tRNA pseudouridine(55) synthase (PUS10), Sus scrofa

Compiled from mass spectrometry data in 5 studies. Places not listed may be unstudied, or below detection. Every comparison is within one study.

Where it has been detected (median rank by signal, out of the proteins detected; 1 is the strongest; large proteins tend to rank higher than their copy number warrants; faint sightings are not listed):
* granulosa cells — #1600 of 4300 (1 study)
* pancreatic ductal organoids — #3200 of 8300 (1 study)
* pancreas — #3500 of 6500 (2 studies, 2900 to 4100)
* endometrium — #3100 of 5100 (1 study)